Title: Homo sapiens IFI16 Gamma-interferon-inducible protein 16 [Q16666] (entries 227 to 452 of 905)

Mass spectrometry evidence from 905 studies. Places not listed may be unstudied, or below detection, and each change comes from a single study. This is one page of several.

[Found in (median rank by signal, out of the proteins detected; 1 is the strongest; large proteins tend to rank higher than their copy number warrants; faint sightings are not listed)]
- A375 cells — no. 950 of 5800 (13 studies, middle half 800 to 1300)
- microglia — no. 1100 of 7200 (1 study)
- cervical squamous cell carcinoma cells — no. 1000 of 6300 (1 study)
- OMM2.3 cells — no. 720 of 3300 (1 study)
- trophectoderm stem cells — no. 700 of 3000 (1 study)
- C1R cells — no. 600 of 2200 (1 study)
- AML cells — no. 970 of 5800 (4 studies, 740 to 4100)
- adipose tissue mast cells — no. 690 of 3000 (1 study)
- liver endothelial cells — no. 1200 of 8400 (1 study)
- H441 cells — no. 1100 of 7600 (3 studies, 830 to 1900)
- honeycomb cyst airway — no. 780 of 3500 (1 study)
- N/TERT keratinocytes — no. 900 of 4700 (1 study)
- placental villi (Homo sapiens with Zika virus) — no. 750 of 3200 (1 study)
- Hs 578T cells — no. 1000 of 5600 (2 studies, 710 to 1300)
- MEG-01 cells — no. 1100 of 7300 (2 studies, 630 to 1700)
- BLM cells — no. 1200 of 7700 (1 study)
- blood outgrowth endothelial cells — no. 1200 of 8300 (1 study)
- testicular peritubular cells — no. 680 of 2600 (2 studies, 590 to 770)
- cardiac fibroblasts — no. 770 of 3200 (2 studies, 750 to 790)
- pelvis bone marrow — no. 1000 of 5500 (1 study)
- sonicate fluid — no. 720 of 2700 (1 study)
- HBEC3-KT cells — no. 950 of 4600 (1 study)
- mammary epithelial and breast cancer cell lines — no. 910 of 4300 (1 study)
- blood neutrophils — no. 820 of 3500 (10 studies, middle half 380 to 1300)
- WI-38 cells — no. 700 of 2500 (1 study)
- AC16 cells — no. 1100 of 6500 (2 studies, 1000 to 1300)
- mesenchymal stem cells — no. 970 of 4800 (4 studies, 140 to 2200)
- ERα-CALUX cells — no. 970 of 4700 (1 study)
- U937 cells — no. 1000 of 5400 (6 studies, 620 to 1500)
- MCF10A cells — no. 960 of 4500 (10 studies, middle half 720 to 1200)
- stem cell-derived cardiomyocyte aggregates — no. 900 of 4000 (1 study)
- ovarian carcinoma — no. 950 of 4400 (1 study)
- diffuse intrinsic pontine glioma cells — no. 830 of 3300 (1 study)
- GAMG cells — no. 1200 of 7000 (2 studies, 390 to 2000)
- pancreatic ductal adenocarcinoma cells — no. 550 of 1400 (1 study)
- Capan-2 cells — no. 1000 of 4900 (1 study)
- MRC-5 cells — no. 990 of 4700 (2 studies, 680 to 1300)
- iPSC-derived macrophages — no. 970 of 4500 (4 studies, 440 to 1700)
- air-liquid interface bronchial epithelial cultures (Homo sapiens with Rhinovirus C) — no. 640 of 1900 (1 study)
- skeletal muscle myotubes — no. 850 of 3400 (2 studies, 480 to 1200)
- esophagus — no. 770 of 2800 (6 studies, 340 to 1400)
- ECRF24 cells — no. 840 of 3300 (1 study)
- outer foreskin — no. 360 of 600 (1 study)
- inner foreskin — no. 360 of 580 (1 study)
- LM3 cells — no. 1100 of 5300 (1 study)
- THP-1 macrophages — no. 1000 of 4800 (9 studies, middle half 790 to 1300)
- MFM223 and MDA-MB-231 cells — no. 1200 of 6900 (1 study)
- lung microvascular endothelial cells — no. 1000 of 4600 (1 study)
- SNU-423 cells — no. 1200 of 6600 (1 study)
- MDA-MB-231 cells — no. 1000 of 4600 (34 studies, middle half 720 to 1300)
- bronchial epithelial cells — no. 910 of 3600 (2 studies, 650 to 1200)
- dermal lymphatic endothelial cells — no. 1000 of 4600 (1 study)
- monocyte-derived macrophages — no. 1100 of 5000 (8 studies, middle half 880 to 1300)
- oral squamous cell carcinoma — no. 1000 of 4600 (1 study)
- glioblastoma cells — no. 1200 of 6400 (5 studies, 630 to 2300)
- OCI cells — no. 830 of 2900 (1 study)
- T24 cells — no. 1200 of 5700 (3 studies, 510 to 2000)
- skull bone marrow — no. 1000 of 4300 (1 study)
- tumor interstitial fluid — no. 740 of 2200 (1 study)
- bronchial epithelial cells (Homo sapiens with Severe acute respiratory syndrome-related coronavirus) — no. 1200 of 5400 (1 study)
- lung — no. 900 of 3200 (10 studies, middle half 740 to 1100)
- skin-derived mast cells — no. 1000 of 4100 (1 study)
- DKFZ-BT66 cells — no. 1200 of 5700 (1 study)
- synovial fibroblasts — no. 1200 of 6000 (1 study)
- dental pulp stem cells — no. 1100 of 4400 (1 study)
- coronary artery smooth muscle cells — no. 970 of 3600 (2 studies, 910 to 1000)
- RD cells — no. 1400 of 7700 (2 studies, 1400 to 1500)
- BJ-5ta cells — no. 1300 of 6400 (1 study)
- A431 cells — no. 1300 of 6200 (4 studies, 1200 to 2900)
- astrocytes — no. 1000 of 4000 (2 studies, 660 to 1400)
- Ewing sarcoma cells — no. 1400 of 7300 (1 study)
- MDA-MB-231-LM2 cells — no. 1200 of 5600 (1 study)
- ABC-1 cells — no. 950 of 3300 (1 study)
- iPSC-derived astrocytes (Homo sapiens with JC polyomavirus) — no. 1400 of 7600 (1 study)
- myospheres — no. 820 of 2500 (1 study)
- JHOC-5 cells — no. 1400 of 6900 (2 studies, 1100 to 1700)
- RC-K8 cells — no. 1500 of 7800 (1 study)
- DKFZ-BT40 cells — no. 1300 of 5600 (1 study)
- OMM2.5 cells — no. 980 of 3400 (1 study)
- skin fibroblasts — no. 1100 of 3900 (8 studies, middle half 780 to 1300)
- 2102Ep cells — no. 980 of 3200 (1 study)
- urinary bladder — no. 960 of 3100 (2 studies, 300 to 1600)
- upper respiratory tract swabs (Homo sapiens with Severe acute respiratory syndrome coronavirus 2) — no. 610 of 1200 (1 study)
- U2OS cells — no. 1300 of 5900 (16 studies, middle half 1100 to 1600)
- A-498 cells — no. 1300 of 5300 (2 studies, 980 to 1600)
- macrophages — no. 1100 of 3600 (2 studies, 770 to 1300)
- bronchial epithelial cells (Homo sapiens with Severe acute respiratory syndrome coronavirus 2) — no. 1300 of 5400 (1 study)
- gingival epithelial cells — no. 600 of 1100 (1 study)
- dermal fibroblasts — no. 1300 of 5300 (10 studies, middle half 960 to 1500)
- tumor-associated macrophages — no. 1200 of 4700 (2 studies, 1000 to 1400)
- skin — no. 1000 of 3400 (9 studies, middle half 850 to 1200)
- SU.86.86 cells — no. 1600 of 7900 (1 study)
- HPAC cells — no. 1400 of 6100 (1 study)
- skin tumor — no. 1400 of 6500 (1 study)
- cholangiocytes — no. 1600 of 7500 (1 study)
- ARPE-19 cells — no. 1700 of 8300 (1 study)
- SK-N-SH cells (Homo sapiens with Japanese encephalitis virus) — no. 1000 of 3200 (1 study)
- hTERT-BJ-5ta fibroblasts — no. 890 of 2300 (1 study)
- PNT1A cells — no. 1400 of 5300 (1 study)
- iris — no. 980 of 2800 (1 study)
- breast — no. 1200 of 4200 (4 studies, 570 to 2500)
- pancreatic stellate cells — no. 960 of 2600 (2 studies, 690 to 1200)
- bone marrow leukemic blasts — no. 870 of 2200 (1 study)
- OECM-1 cells — no. 1500 of 6700 (1 study)
- RPE1 cells — no. 1300 of 4600 (3 studies, 860 to 1500)
- SK-N-BE(2) cells — no. 1600 of 6600 (2 studies, 450 to 2700)
- SK-N-SH cells (Homo sapiens with West Nile virus) — no. 1100 of 3200 (1 study)
- HPDE cells — no. 970 of 2500 (1 study)
- A431/CCKBR cells — no. 1200 of 3500 (1 study)
- craniopharyngioma — no. 1200 of 3600 (1 study)
- BPH1 cells — no. 780 of 1600 (1 study)
- ovary — no. 1200 of 3600 (2 studies, 970 to 1400)
- gingiva — no. 750 of 1400 (1 study)
- KGN cells — no. 1300 of 4100 (3 studies, 550 to 1500)
- skin organoid epidermis — no. 1700 of 7100 (1 study)
- HBLAK cells — no. 980 of 2400 (1 study)
- NB4 cells — no. 1400 of 4900 (2 studies, 490 to 2300)
- cultured adipocytes — no. 1500 of 6000 (1 study)
- liver metastasis — no. 1700 of 7000 (1 study)
- AsPC-1 cells — no. 1600 of 6700 (1 study)
- choroid plexus organoids — no. 1600 of 6300 (1 study)
- SK-MEL-2 cells — no. 1600 of 6600 (1 study)
- bone marrow stromal stem cells — no. 1200 of 3700 (1 study)
- 143B cells — no. 1400 of 4500 (1 study)
- circulating osteoprogenitor cells — no. 1100 of 2900 (1 study)
- THP-1 cells (Homo sapiens with Semliki Forest virus) — no. 1500 of 4900 (1 study)
- cancer cell lines — no. 1700 of 6600 (1 study)
- OPM-2 cells — no. 1900 of 8100 (1 study)
- bone marrow mesenchymal stromal cells — no. 1500 of 4800 (2 studies, 1300 to 1600)
- tear fluid — no. 1200 of 3100 (3 studies, 1100 to 1900)
- SNU-387 cells — no. 1700 of 6300 (2 studies, 1400 to 2000)
- iPSC-derived myoblasts — no. 1600 of 5700 (1 study)
- appendix — no. 960 of 2000 (1 study)
- SK-N-SH cells — no. 1200 of 3300 (1 study)
- pelvis — no. 1600 of 5400 (1 study)
- hTERT RPE-1 cells — no. 1800 of 7100 (3 studies, 770 to 3000)
- colon submucosa/wall — no. 1200 of 3000 (1 study)
- ileum — no. 1300 of 3500 (1 study)
- iPSC-derived astrocytes — no. 1800 of 6800 (4 studies, 380 to 3400)
- bronchoalveolar lavage fluid — no. 1500 of 4600 (1 study)
- HPAF-II cells — no. 1300 of 3800 (2 studies, 1200 to 1400)
- LGG275 astrocytoma cells — no. 1600 of 5300 (1 study)
- Hs 766T cells — no. 1100 of 2700 (1 study)
- renal proximal tubular epithelial cells — no. 1900 of 7500 (1 study)
- SGBS preadipocytes — no. 1100 of 2600 (1 study)
- embryoid bodies — no. 2100 of 9000 (1 study)
- esophageal epithelium — no. 1100 of 2500 (1 study)
- glioblastoma tumor — no. 1200 of 3100 (1 study)
- epidermis — no. 1000 of 2200 (2 studies, 1000 to 1100)
- Calu-3 cells (Homo sapiens with Severe acute respiratory syndrome coronavirus 2) — no. 1900 of 7400 (3 studies, 1700 to 4800)
- thyroid gland — no. 1400 of 4100 (2 studies, 920 to 1900)
- LN-229 cells — no. 990 of 2000 (2 studies, 640 to 1300)
- adrenal medulla — no. 1100 of 2400 (1 study)
- blood serum — no. 820 of 1300 (1 study)
- 3D bone model — no. 1300 of 3300 (1 study)
- H1975 cells — no. 1200 of 3000 (1 study)
- SaOS-2 cells — no. 1700 of 5400 (2 studies, 1400 to 1900)
- renal proximal tubular epithelial cells (Homo sapiens with BK polyomavirus) — no. 2000 of 7500 (1 study)
- myotubes — no. 1400 of 3700 (2 studies, 1300 to 1500)
- NT2-D1 cells — no. 1600 of 5000 (1 study)
- HSC-6 cells — no. 1300 of 3200 (1 study)
- colon — no. 1500 of 4400 (6 studies, 1100 to 2800)
- exocrine pancreas parenchyma — no. 1800 of 5900 (1 study)
- Huh7 cells — no. 1800 of 6200 (3 studies, 1700 to 6700)
- glioblastoma stem cells — no. 1200 of 2500 (1 study)
- olfactory mucosa — no. 1300 of 3300 (1 study)
- keratinocytes — no. 1500 of 4000 (5 studies, 790 to 1900)
- U1 cells (Homo sapiens with Human immunodeficiency virus 1) — no. 1900 of 6400 (1 study)
- granulosa cells — no. 1500 of 4000 (4 studies, 1400 to 2400)
- alveolar type 2 epithelial cells — no. 1200 of 2600 (1 study)
- stratum corneum — no. 1400 of 3500 (1 study)
- adipose-derived stem cells — no. 1300 of 3100 (1 study)
- colorectal tumor — no. 1500 of 4000 (5 studies, 1400 to 2600)
- subcutaneous adipose tissue — no. 1500 of 3900 (3 studies, 1400 to 2300)
- MOLM-13 cells — no. 1500 of 3800 (1 study)
- carotid atherosclerotic plaque — no. 1600 of 4400 (1 study)
- paraganglioma — no. 1400 of 3500 (1 study)
- A549 cells (Homo sapiens with Influenza A virus) — no. 2200 of 8600 (3 studies, 1600 to 5700)
- MUTZ-3 cells — no. 1600 of 4200 (1 study)
- colon mucosa — no. 1600 of 4200 (3 studies, 1000 to 1900)
- low-grade serous ovarian cancer cells — no. 1400 of 3400 (1 study)
- MM6 cells — no. 1900 of 5900 (1 study)
- THP-1 cells — no. 1800 of 5500 (14 studies, middle half 840 to 2700)
- H1944 cells — no. 1300 of 2700 (1 study)
- HFF cells infected with parasites (Toxoplasma gondii with Homo sapiens) — no. 1600 of 4000 (1 study)
- LX-2 cells — no. 2100 of 7300 (2 studies, 1400 to 2800)
- placental villi — no. 1400 of 3200 (1 study)
- vertebra — no. 1900 of 5700 (1 study)
- patient-derived glioblastoma cells — no. 1600 of 4100 (1 study)
- RH36 cells — no. 1600 of 4300 (1 study)
- decidua — no. 1100 of 1900 (1 study)
- NCI-H838 cells — no. 1400 of 3100 (1 study)
- pancreatic neuroendocrine neoplasm — no. 2100 of 7000 (1 study)
- glioma stem cells — no. 2100 of 7000 (3 studies, 740 to 2200)
- gastric cancer cell lines — no. 2200 of 7500 (1 study)
- fibroblastic foci — no. 1300 of 2700 (1 study)
- cardiac organoids — no. 2100 of 6600 (1 study)
- podocytes — no. 1400 of 2900 (1 study)
- KURAMOCHI cells — no. 1800 of 5100 (1 study)
- Mono-Mac-6 cells — no. 2000 of 6000 (1 study)
- BT-549 cells — no. 2000 of 5900 (2 studies)
- BEAS-2B cells — no. 1300 of 2500 (3 studies, 570 to 1400)
- iPSC-derived neural cells — no. 2400 of 8300 (1 study)
- A1847 cells — no. 1700 of 4400 (1 study)
- RCC4 cells — no. 2100 of 6300 (1 study)
- monocyte-derived mature dendritic cells — no. 1700 of 3900 (1 study)
- NCI-H1568 cells — no. 2300 of 7200 (1 study)
- femoral artery — no. 1600 of 3600 (1 study)
- skeletal muscle fibers — no. 1300 of 2400 (1 study)
- HK-2 cells (Homo sapiens with Severe acute respiratory syndrome coronavirus 2) — no. 1800 of 4300 (1 study)
- lymph node — no. 1200 of 2000 (1 study)
- ACHN cells — no. 1600 of 3400 (1 study)
- A549 cells — no. 2300 of 7200 (8 studies, middle half 1900 to 2800)
- NCH82 cells — no. 1400 of 2600 (1 study)
- brown adipocytes — no. 1500 of 3100 (1 study)
- pancreas — no. 2200 of 6300 (2 studies, 2100 to 2300)
- CHP-212 cells — no. 1200 of 1900 (1 study)
- SUIT-2.028 cells — no. 1100 of 1700 (1 study)
- breast tumor — no. 1700 of 3700 (6 studies, 1500 to 2100)
- visceral adipose tissue — no. 1300 of 2400 (2 studies, 1300 to 1400)
- bile duct — no. 1900 of 4600 (1 study)
- U251 cells — no. 2000 of 5400 (3 studies, 1000 to 3000)
- OCI-AML2 cells — no. 2000 of 5200 (2 studies, 1400 to 2600)
- colorectal adenoma — no. 2000 of 5200 (2 studies, 1900 to 2100)
- mitral valve — no. 1500 of 3000 (1 study)
- aortic valve — no. 1700 of 3800 (1 study)